Homo sapiens MTCL2 (Microtubule cross-linking factor 2) [O94964] (entries 1 to 189 of 379)

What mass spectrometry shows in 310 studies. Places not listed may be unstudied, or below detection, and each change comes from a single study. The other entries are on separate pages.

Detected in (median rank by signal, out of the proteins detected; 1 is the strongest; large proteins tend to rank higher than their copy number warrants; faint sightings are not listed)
• Purkinje cells | rank 160 of 3400 (1 study)
• substantia nigra | rank 610 of 5200 (1 study)
• fibroblasts (Homo sapiens with Murine respirovirus) | rank 870 of 7300 (1 study)
• iPSC-derived dopaminergic neurons | rank 1000 of 8800 (1 study)
• iPSC-derived neural cells | rank 1000 of 8300 (1 study)
• iPSC-derived midbrain dopaminergic neurons | rank 920 of 6800 (2 studies, 610 to 1200)
• LNCaP AI cells | rank 920 of 6700 (1 study)
• COR-L24 cells | rank 1100 of 8500 (1 study)
• MEL202 R625G-DEG cells | rank 1200 of 7900 (1 study)
• GSC456 glioblastoma stem cells | rank 1200 of 7000 (1 study)
• decidua | rank 640 of 1900 (1 study)
• KBM-7 cells | rank 1300 of 7500 (1 study)
• BT-20 cells | rank 1400 of 8100 (1 study)
• K029A cells | rank 1300 of 6600 (1 study)
• embryoid bodies | rank 1300 of 7200 (1 study)
• dentate gyrus | rank 1200 of 4900 (1 study)
• glioblastoma cells | rank 1500 of 7200 (3 studies, 1400 to 1800)
• LM2 cells | rank 1600 of 7400 (1 study)
• HCCLM3 cells | rank 1500 of 5800 (1 study)
• MD55A3 cells | rank 1800 of 7700 (1 study)
• HFFF-TERT fibroblasts (Homo sapiens with human cytomegalovirus) | rank 1500 of 5800 (1 study)
• cancer cell lines | rank 1900 of 7300 (1 study)
• foreskin fibroblasts | rank 2000 of 7200 (1 study)
• BT-549 cells | rank 2000 of 7200 (2 studies, 1100 to 2800)
• medulloblastoma | rank 2000 of 7700 (2 studies, 1900 to 2100)
• D283 Med cells | rank 2300 of 9600 (1 study)
• soleus muscle | rank 1800 of 5800 (1 study)
• medulloblastoma tumor | rank 2200 of 8300 (1 study)
• SK-BR-3 cells | rank 1900 of 5700 (2 studies, 890 to 2800)
• SCC13 cells | rank 1700 of 4400 (1 study)
• 1321N1 cells | rank 2700 of 11000 (1 study)
• VCaP cells | rank 2100 of 6300 (2 studies)
• HEK293 Flp-In cells | rank 2400 of 8400 (1 study)
• induced neurons | rank 2300 of 7600 (3 studies, 2300 to 4500)
• glioma stem cells | rank 2200 of 7000 (3 studies, 1500 to 2800)
• SH-SY5Y cells | rank 2300 of 7500 (11 studies, middle half 1700 to 3800)
• RC-K8 cells | rank 2400 of 7800 (1 study)
• MIA PaCa-2 cells | rank 2100 of 6100 (4 studies, 930 to 2700)
• 1BR3-hTERT cells | rank 2400 of 7400 (1 study)
• DKFZ-BT66 cells | rank 2100 of 5700 (1 study)
• cultured breast cell line | rank 2300 of 6900 (1 study)
• iPSC-derived neuronal cells | rank 2400 of 7600 (1 study)
• HFFF-TERT fibroblasts (Homo sapiens with Human betaherpesvirus 5) | rank 2500 of 7800 (1 study)
• U251 cells | rank 2400 of 6600 (2 studies, 1800 to 2900)
• CD8+ T cell clones | rank 1600 of 2800 (1 study)
• patient-derived glioblastoma cells | rank 1900 of 4100 (1 study)
• hCMEC/D3 cells | rank 2200 of 5500 (2 studies, 2000 to 2400)
• Hs 578T cells | rank 2300 of 5500 (1 study)
• osteoblasts | rank 2600 of 7100 (1 study)
• renal proximal tubular epithelial cells | rank 2700 of 7500 (1 study)
• giant cell tumor of bone cells | rank 2600 of 7000 (1 study)
• renal proximal tubular epithelial cells (Homo sapiens with BK polyomavirus) | rank 2700 of 7500 (1 study)
• skeletal muscle fibers | rank 1500 of 2400 (1 study)
• bone marrow mesenchymal stem cells | rank 2600 of 7100 (1 study)
• hTERT RPE-1 cells | rank 2800 of 7800 (2 studies)
• MCF7 and T47D cells | rank 2800 of 7400 (1 study)
• urothelial cells | rank 2800 of 7500 (1 study)
• fibroblasts | rank 2700 of 7000 (4 studies, 900 to 4700)
• MDA-MB-231 cells | rank 2600 of 6500 (12 studies, middle half 2400 to 3700)
• urothelial cells (Homo sapiens with BK polyomavirus) | rank 2900 of 7500 (1 study)
• HAP1 cells | rank 2800 of 7100 (9 studies, middle half 2600 to 3800)
• osteosarcoma cells | rank 2800 of 7100 (1 study)
• T47D cells | rank 2600 of 5900 (3 studies, 2500 to 4000)
• MDA-MB-231-LM2 cells | rank 2600 of 5600 (1 study)
• SNU-387 cells | rank 2700 of 6300 (2 studies, 1800 to 3700)
• HMEC-1 cells | rank 2000 of 3300 (1 study)
• HFFF-TERT fibroblasts | rank 2800 of 6900 (2 studies, 2300 to 3400)
• SUM159PT cells | rank 2800 of 6400 (2 studies, 2700 to 2800)
• SK-MEL-28 cells | rank 3600 of 11000 (1 study)
• OCI-AML2 cells | rank 2700 of 6100 (1 study)
• HFFF-TERT fibroblasts (Homo sapiens with Vaccinia virus) | rank 2900 of 6900 (2 studies, 2400 to 3400)
• SW1990 cells | rank 3000 of 7000 (1 study)
• TIG-3 cells | rank 2900 of 6700 (1 study)
• WM239A cells | rank 3000 of 7200 (1 study)
• skin-derived mast cells | rank 2300 of 4100 (1 study)
• SW620 cells | rank 3200 of 7900 (1 study)
• NCI-H1568 cells | rank 3100 of 7200 (1 study)
• HT-29 cells | rank 3400 of 8300 (2 studies, 2300 to 4400)
• NCI-H929 cells | rank 3500 of 8500 (1 study)
• VL-17A cells | rank 2900 of 6100 (1 study)
• LNCaP cells | rank 3000 of 6100 (4 studies, 2100 to 4400)
• MOLT-4 cells | rank 3000 of 6100 (1 study)
• RS4;11 cells | rank 2900 of 5800 (1 study)
• SW480 cells | rank 3400 of 7900 (5 studies, 1100 to 5300)
• LGG275 astrocytoma cells | rank 2800 of 5300 (1 study)
• HaCaT cells | rank 3500 of 8400 (3 studies, 3000 to 5800)
• LX-2 cells | rank 3300 of 7300 (2 studies, 3100 to 3500)
• Ewing sarcoma cells | rank 3300 of 7300 (1 study)
• iPSC-derived microglia | rank 3100 of 6500 (1 study)
• glioblastoma stem cells | rank 2300 of 3400 (1 study)
• LS180 cells | rank 4100 of 11000 (1 study)
• cholangiocytes | rank 3400 of 7500 (1 study)
• GAMG cells | rank 3300 of 7000 (2 studies, 2500 to 4200)
• skin fibroblasts | rank 3300 of 6500 (2 studies, 2500 to 4100)
• NCI-H660 cells | rank 3900 of 9500 (1 study)
• NCI-H1975 cells | rank 3600 of 7900 (1 study)
• PANC-1 cells | rank 3600 of 7800 (3 studies, 2600 to 4900)
• embryonic stem cells | rank 3900 of 9300 (2 studies, 3900 to 4000)
• SK-N-BE(2) cells (Homo sapiens with Human alphaherpesvirus 3) | rank 3100 of 5600 (1 study)
• H1299 cells | rank 3500 of 7300 (3 studies, 1600 to 5200)
• Kasumi-1 cells | rank 3200 of 5900 (1 study)
• MCF-7 cells | rank 3400 of 6900 (17 studies, middle half 1900 to 4100)
• KG-1a cells | rank 3200 of 6000 (1 study)
• OCI-AML5 cells | rank 3200 of 5900 (1 study)
• SET-2 cells | rank 3200 of 5900 (1 study)
• iPSC-derived neurons | rank 3600 of 7500 (4 studies, 2600 to 4800)
• Jurkat cells | rank 3600 of 7300 (4 studies, 2600 to 4500)
• BLM cells | rank 3700 of 7700 (1 study)
• choroid plexus organoids | rank 3300 of 6300 (1 study)
• Mono-Mac-6 cells | rank 3300 of 6000 (1 study)
• HepG2 cells | rank 3700 of 7800 (9 studies, middle half 3200 to 4600)
• IMR-90 cells | rank 3900 of 8500 (1 study)
• SK-N-BE(2) cells | rank 3400 of 6600 (2 studies, 3100 to 3700)
• BT-474 cells | rank 3300 of 6100 (3 studies, 2800 to 6200)
• HT-1080 cells | rank 4000 of 8500 (2 studies, 3400 to 4500)
• fibroblasts (Homo sapiens with human cytomegalovirus) | rank 3500 of 6600 (1 study)
• THP-1 macrophages | rank 3400 of 6300 (2 studies, 3000 to 3800)
• A375 cells | rank 3400 of 6200 (7 studies, 1500 to 3900)
• TT cells | rank 3900 of 8100 (1 study)
• THP-1 cells | rank 3400 of 6100 (3 studies, 2300 to 3700)
• mesangial cells | rank 3600 of 6800 (1 study)
• WaGa cells (Homo sapiens with Merkel cell polyomavirus) | rank 2800 of 4200 (1 study)
• HEL92.1.7 cells | rank 3300 of 5800 (1 study)
• iPSC-derived retinal pigment epithelium | rank 3800 of 7600 (1 study)
• HEK293 cells | rank 4000 of 8200 (9 studies, middle half 3700 to 4600)
• K562 cells | rank 3800 of 7300 (6 studies, 2200 to 5200)
• MFM223 and MDA-MB-231 cells | rank 3700 of 6900 (1 study)
• 22Rv1 cells | rank 3500 of 6300 (4 studies, 1100 to 4100)
• U-87 MG cells | rank 3900 of 7900 (2 studies, 3200 to 4700)
• HFFF2 cells (Homo sapiens with Human betaherpesvirus 5) | rank 3700 of 6800 (1 study)
• brain organoids (Homo sapiens with Oropouche virus) | rank 3200 of 5200 (1 study)
• HFFF2 cells | rank 3600 of 6700 (1 study)
• MM6 cells | rank 3400 of 5900 (1 study)
• BJ-5ta cells | rank 3600 of 6400 (1 study)
• MDA-MB-468 cells | rank 3700 of 6700 (3 studies, 2500 to 4000)
• PC-3 cells | rank 3800 of 7200 (6 studies, 2600 to 4400)
• Caco-2 cells | rank 3900 of 7400 (1 study)
• HCT116 cells | rank 4100 of 8300 (6 studies, 2300 to 6100)
• mesenchymal stem cells | rank 3800 of 6900 (2 studies, 2300 to 5200)
• brain | rank 3400 of 5700 (2 studies)
• lymphoma cell lines | rank 4300 of 9100 (1 study)
• breast tumor | rank 3700 of 6700 (1 study)
• MAST109 cells | rank 4300 of 8700 (1 study)
• iPSC-derived astrocytes (Homo sapiens with JC polyomavirus) | rank 4000 of 7600 (1 study)
• MV4-11 cells | rank 3800 of 6700 (3 studies, 1900 to 5800)
• cortical organoids | rank 3600 of 6100 (1 study)
• UT-7 cells | rank 3500 of 5900 (1 study)
• BE(2)-C cells | rank 4000 of 7400 (1 study)
• prostate cancer cells | rank 4600 of 9600 (1 study)
• oral squamous cell carcinoma | rank 3100 of 4600 (1 study)
• SKM-1 cells | rank 3600 of 6000 (1 study)
• NCI-H2030 cells | rank 4200 of 7900 (1 study)
• OCI-AML3 cells | rank 3700 of 6000 (1 study)
• QBI-293 cells | rank 3900 of 7000 (1 study)
• melanoma cells | rank 4100 of 7400 (1 study)
• HaCaT cells (Homo sapiens with Human alphaherpesvirus 1) | rank 3600 of 5800 (1 study)
• neural stem cells | rank 4400 of 8400 (2 studies, 4200 to 4500)
• iPSC-derived cardiac cells | rank 3900 of 6800 (1 study)
• Mast97 cells | rank 4500 of 8700 (1 study)
• HEK293T cells | rank 4300 of 8100 (6 studies, 2400 to 6400)
• EOL-1 cells | rank 3700 of 5900 (1 study)
• Caco-2 cells (Homo sapiens with Severe acute respiratory syndrome coronavirus 2) | rank 4200 of 7400 (1 study)
• NB1 cells | rank 4500 of 8300 (2 studies, 3500 to 5400)
• AsPC-1 cells | rank 4000 of 6700 (1 study)
• A549 cells (Homo sapiens with Simian adenovirus Y25 with Severe acute respiratory syndrome coronavirus 2) | rank 3900 of 6400 (1 study)
• OVCAR-3 cells | rank 4600 of 8700 (2 studies, 4400 to 4800)
• SaOS-2 cells | rank 4200 of 7000 (1 study)
• THP-1 macrophages (Homo sapiens with Vaccinia virus) | rank 4200 of 7200 (1 study)
• differentiated neural progenitor cells | rank 3900 of 5900 (1 study)
• SK-MEL-2 cells | rank 4500 of 8000 (1 study)
• ARPE-19 cells | rank 4600 of 8300 (1 study)
• A549 cells | rank 4400 of 7500 (10 studies, middle half 4000 to 5100)
• fibroblasts (Homo sapiens with Human betaherpesvirus 5) | rank 4200 of 6900 (1 study)
• dermal microvascular endothelial cells | rank 4200 of 6700 (2 studies, 3600 to 4700)
• valve interstitial cells | rank 4400 of 7600 (1 study)
• Calu-3 cells (Homo sapiens with Severe acute respiratory syndrome coronavirus 2) | rank 4400 of 7400 (1 study)
• SK-MEL-147 cells | rank 4600 of 8000 (1 study)
• KCNR cells | rank 4900 of 8700 (1 study)
• HMC3 cells | rank 4700 of 8100 (2 studies, 4500 to 4800)
• KYSE-270 cells | rank 4700 of 8300 (1 study)
• placenta barrier model | rank 4400 of 7000 (1 study)
• A431 cells | rank 4700 of 8000 (2 studies, 4600 to 4800)
• NB4 cells | rank 4100 of 6000 (1 study)
• SEM cells | rank 4700 of 8100 (1 study)
• MCF10A cells | rank 4600 of 7500 (2 studies, 3100 to 6100)
• OECM-1 cells | rank 4400 of 6700 (1 study)
• lentoid bodies | rank 5000 of 8700 (1 study)
• trophectoderm-like cells | rank 5000 of 8600 (1 study)
• A-498 cells | rank 4700 of 7400 (1 study)